## Tc00.1047053511249.44 – Vacuolar transporter chaperone, putative in Trypanosoma cruzi [Q4DDY3]

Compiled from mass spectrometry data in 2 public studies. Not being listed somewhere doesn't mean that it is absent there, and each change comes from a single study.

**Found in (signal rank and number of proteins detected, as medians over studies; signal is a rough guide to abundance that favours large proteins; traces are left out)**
• epimastigotes | rank 830 of 7500 (1 study)
• trypomastigotes | rank 1200 of 3400 (1 study)
• cultured cells | rank 1300 of 1900 (1 study)
• amastigotes | rank 2000 of 4700 (1 study)

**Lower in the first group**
• amastigote vs epimastigote stage, in Trypanosoma cruzi CL Brener parasites: 3.1x (n=8)